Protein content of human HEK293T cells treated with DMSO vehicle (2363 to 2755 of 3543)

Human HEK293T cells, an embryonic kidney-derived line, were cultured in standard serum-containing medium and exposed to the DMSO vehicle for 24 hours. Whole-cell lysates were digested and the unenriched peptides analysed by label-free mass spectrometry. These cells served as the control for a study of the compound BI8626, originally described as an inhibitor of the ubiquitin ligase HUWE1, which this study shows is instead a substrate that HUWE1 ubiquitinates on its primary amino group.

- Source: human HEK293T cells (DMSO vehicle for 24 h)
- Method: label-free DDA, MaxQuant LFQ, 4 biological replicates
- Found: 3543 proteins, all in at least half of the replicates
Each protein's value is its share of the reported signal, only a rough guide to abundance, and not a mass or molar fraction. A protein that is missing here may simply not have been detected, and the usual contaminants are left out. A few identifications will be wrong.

Gene name	Abundance (ppm)	Seen in
MARK2	22	4/4
ETFDH	22	4/4
PPFIA1	22	4/4
EPN1	22	3/4
XAB2	22	4/4
MINPP1	22	4/4
MAD1L1	22	4/4
UPF2	22	4/4
ROCK2	22	4/4
GMDS	22	4/4
PRIM2	22	4/4
RSRC2	22	4/4
PML	22	4/4
SCAF8	22	4/4
POLR2G	22	4/4
DCTN5	22	4/4
GATD1	22	4/4
MECP2	22	4/4
BROX	22	4/4
NLE1	22	4/4
CARM1	22	4/4
ARL8B	22	4/4
PPT1	22	4/4
NOC3L	22	4/4
DDAH1	22	4/4
ATP6V1D	22	4/4
TNKS1BP1	22	4/4
PDXP	22	4/4
COIL	22	4/4
MACF1	22	4/4
NDUFB5	22	4/4
DRAP1	22	4/4
QTRT1	22	4/4
MRPL44	22	4/4
SLC38A2	22	4/4
HOXA5	22	4/4
NIPSNAP1	22	4/4
SPCS1	22	3/4
RAB9A	21	4/4
UBR5	21	4/4
GABPA	21	4/4
LRRFIP2	21	4/4
PRKCD	21	4/4
REPS1	21	4/4
USP16	21	4/4
GAMT	21	4/4
ARIH2	21	4/4
BID	21	4/4
HEATR1	21	4/4
CIP2A	21	4/4
XPO7	21	4/4
HEBP1	21	3/4
DR1	21	3/4
BABAM2	21	4/4
DCP1A	21	4/4
PPP2R5D	21	4/4
CD2BP2	21	4/4
TMCO1	21	4/4
GNPDA1	21	4/4
PTK7	21	4/4
TYMS	21	4/4
STAT3	21	4/4
CIAO2B	21	4/4
TTK	21	4/4
HDHD5	21	4/4
GPN1	21	4/4
RPE/RPEL1	21	4/4
THUMPD3	21	4/4
SARS2	21	4/4
UBL5	21	2/4
LUZP1	21	4/4
POFUT1	21	4/4
SEC23B	21	4/4
SNAPIN	21	4/4
RPP30	21	4/4
MRPL38	21	4/4
PAK1	21	4/4
COPS8	20	4/4
PCM1	20	4/4
RBM42	20	4/4
OBSL1	20	4/4
NCKAP1	20	3/4
RFC3	20	4/4
ACTR1B	20	4/4
SCPEP1	20	4/4
ABRACL	20	4/4
WIZ	20	4/4
FLOT2	20	4/4
XPOT	20	4/4
NUBP2	20	4/4
WDR33	20	4/4
WDR3	20	4/4
SPG21	20	3/4
AP1M1	20	4/4
VAMP8	20	4/4
ACTR10	20	4/4
CUTA	20	4/4
UBE3A	20	3/4
KDM2A	20	3/4
MAPKAPK3	20	4/4
ACSL4	20	4/4
HEXA	20	4/4
WAC	20	4/4
EFHD2	20	4/4
KCTD5	20	4/4
HINT3	20	4/4
KIF1B	20	4/4
MRPL48	20	4/4
YRDC	20	4/4
TMX2	20	4/4
CHEK1	20	4/4
RHOT2	20	4/4
GNPNAT1	19	4/4
GOLGA5	19	4/4
SREK1	19	3/4
MRPL41	19	3/4
NELFA	19	4/4
ARG2	19	4/4
BAIAP2	19	4/4
NUSAP1	19	3/4
BORCS6	19	4/4
ARK2N	19	3/4
GTPBP1	19	4/4
SLIT2	19	4/4
CDK11A/CDK11B	19	4/4
ENOPH1	19	4/4
PUS1	19	4/4
PBX1	19	4/4
MAP7	19	4/4
CTSC	19	4/4
STAG2	19	3/4
THOC1	19	4/4
HEXB	19	4/4
PWP2	19	4/4
NOC4L	19	4/4
NISCH	19	4/4
MVD	19	4/4
RADX	19	4/4
CHAF1A	19	4/4
USP39	19	4/4
FDXR	19	4/4
TCEAL4	19	4/4
TOM1	19	4/4
NUDT16	19	4/4
CDK6	19	4/4
POLR2I	19	4/4
SNRPE	19	3/4
MOB4	19	3/4
PPIL3	19	4/4
ZCCHC8	19	4/4
CSNK1E/CSNK1D	19	4/4
NIPBL	19	4/4
TAF10	19	4/4
CYP51A1	19	4/4
POLR2L	19	3/4
ITCH	19	4/4
NDUFB9	19	4/4
ACADS	19	4/4
SETD3	19	4/4
AHCTF1	19	4/4
HSPBP1	19	4/4
UBXN4	18	4/4
COMMD9	18	4/4
NOL9	18	4/4
MYO1B	18	4/4
AATF	18	4/4
ARID1A	18	4/4
DTL	18	4/4
CHCHD4	18	4/4
CNOT9	18	4/4
MBD3	18	3/4
MRPL14	18	4/4
AFG2A	18	4/4
ATL3	18	4/4
POLR2H	18	4/4
PDCD2	18	4/4
PEX14	18	4/4
SYNJ2BP	18	4/4
DRG2	18	4/4
KDM1A	18	4/4
CHID1	18	3/4
ATP6V1C1	18	4/4
POLA2	18	4/4
REXO4	18	3/4
SCAF1	18	4/4
POLR2F	18	4/4
CCDC97	18	4/4
NME4	18	4/4
PTPN23	18	4/4
FKBP15	18	4/4
CIAO1	18	3/4
KIN	18	3/4
MTX1	18	4/4
AQR	18	4/4
NAGK	18	4/4
DNAJB6/DNAJB8	18	4/4
NCAPG	18	4/4
TP53BP2	18	4/4
SUGP2	18	4/4
DNAAF10	18	4/4
KPNA1	18	4/4
DST	18	4/4
PATL1	18	4/4
CHMP1B	18	3/4
GCFC2	18	4/4
CMBL	18	4/4
VPS13C	18	4/4
CDC34	18	4/4
ZMYM4	18	4/4
QNG1	17	4/4
CEP350	17	4/4
RLIG1	17	4/4
MTR	17	4/4
YTHDF1	17	4/4
SH3GLB2	17	3/4
NECAP1	17	4/4
TFCP2	17	4/4
CDCA8	17	4/4
CDC40	17	3/4
NCLN	17	4/4
HACL1	17	4/4
PREB	17	4/4
TAX1BP3	17	4/4
TMEM33	17	4/4
AUP1	17	4/4
CUL5	17	4/4
PPP6C	17	3/4
RBM12B	17	3/4
PIP4K2C	17	3/4
TRIP10	17	3/4
PRRC2B	17	4/4
CWC22	17	4/4
TBCC	17	3/4
PLOD1	17	4/4
GEMIN6	17	4/4
WDR70	17	4/4
PAPSS2	17	4/4
NPTN	17	4/4
DNAJB12	17	4/4
KIF22	17	4/4
C1orf52	17	4/4
MIDEAS	17	2/4
NHEJ1	17	3/4
RABL6	17	4/4
MARK3	17	4/4
LSM1	17	4/4
LYPLAL1	17	4/4
WASF1	17	4/4
UBL7	17	3/4
TRIM24	17	4/4
FOXK1	17	4/4
XRN1	17	4/4
MTX2	17	4/4
CCDC50	17	4/4
PRPF38B	17	4/4
PITPNA	17	4/4
TRIM26	17	4/4
RABGGTB	17	4/4
NFKBIB	17	4/4
SRGAP2	17	4/4
CDC27	17	4/4
KNSTRN	16	3/4
CDK12	16	4/4
ROMO1	16	4/4
YES1	16	3/4
RTF2	16	2/4
DYNC2I2	16	2/4
ARMC6	16	4/4
ARRB2	16	4/4
ERCC6L	16	4/4
PCYT2	16	4/4
MAP1S	16	4/4
DDAH2	16	3/4
CCDC8	16	4/4
TECR	16	4/4
PCNT	16	4/4
FADD	16	3/4
TRIAP1	16	4/4
ZNHIT2	16	3/4
NFKB2	16	4/4
TOLLIP	16	4/4
OSBPL9	16	4/4
NFXL1	16	4/4
DNAJC19	16	4/4
VPS16	16	4/4
GGPS1	16	4/4
PARVA	16	4/4
CPD	16	4/4
DBR1	16	3/4
TGOLN2	16	4/4
MCCC1	16	4/4
INTS3	16	4/4
CHEK2	16	4/4
GRIPAP1	16	3/4
TRMT1L	16	4/4
ORC2	16	4/4
PRMT3	16	4/4
ERLIN1	16	4/4
GPALPP1	16	4/4
TMED2	16	4/4
NUMB	16	4/4
GLB1	16	4/4
MRPL53	16	4/4
GID8	16	4/4
ASCC3	16	4/4
MTMR1	16	4/4
EIF2B5	16	4/4
METTL13	16	4/4
RPAP2	16	4/4
LYN	16	4/4
RBMS1/RBMS3	16	4/4
RBM4B	16	4/4
ANK3	16	4/4
RHOG	16	4/4
RANBP10	16	4/4
PCK2	16	4/4
FTH1	15	3/4
THEM6	15	4/4
GCLC	15	4/4
TSSC4	15	3/4
DDX19B	15	4/4
HOOK3	15	4/4
SCAMP2	15	3/4
RAP2C/RAP2B/RAP2A	15	4/4
QPRT	15	4/4
SP1	15	4/4
SNTB2	15	4/4
PIP4K2A	15	4/4
HTATIP2	15	4/4
NELFB	15	3/4
RBM33	15	4/4
PDLIM7	15	4/4
FNTA	15	4/4
TBC1D13	15	4/4
NDUFAF3	15	4/4
AAR2	15	4/4
TNIK	15	4/4
PAK4	15	4/4
BIN1	15	4/4
BTAF1	15	4/4
STK4	15	4/4
MAZ	15	4/4
PSMF1	15	4/4
GTF3C4	15	4/4
GABARAPL2	15	4/4
EIF4EBP1	15	3/4
MRPL27	15	4/4
EMSY	15	3/4
INTS12	15	4/4
STXBP1	15	3/4
MCRIP1	15	4/4
ASPSCR1	15	4/4
APP	15	4/4
MKLN1	15	4/4
CWC27	15	4/4
RPS6KA3	15	3/4
UTP3	15	4/4
SLC27A4	15	4/4
HOXB9	15	4/4
POLR2D	15	4/4
PLD3	15	4/4
UBE2G2	15	4/4
SSU72	15	4/4
SPC25	15	4/4
SLC25A22	15	4/4
C11orf54	15	4/4
LAMTOR2	15	4/4
MRPS6	15	3/4
MEMO1	15	4/4
CDC20	15	3/4
MRPS35	15	3/4
RPUSD2	15	4/4
STK24	15	4/4
PDCD2L	14	3/4
MMS19	14	3/4
FOXC1	14	4/4
CMTR1	14	3/4
MAVS	14	4/4
LLPH	14	3/4
IBA57	14	3/4
CHD1	14	4/4
ATAD3B	14	2/4
RSBN1	14	4/4
NXN	14	4/4
EXOSC3	14	4/4
CUSTOS	14	4/4
YJU2	14	3/4
MZT2A/MZT2B	14	4/4
PHF3	14	4/4
DMAP1	14	4/4
SAP30BP	14	4/4
RGPD5/RGPD8	14	4/4
DHX38	14	3/4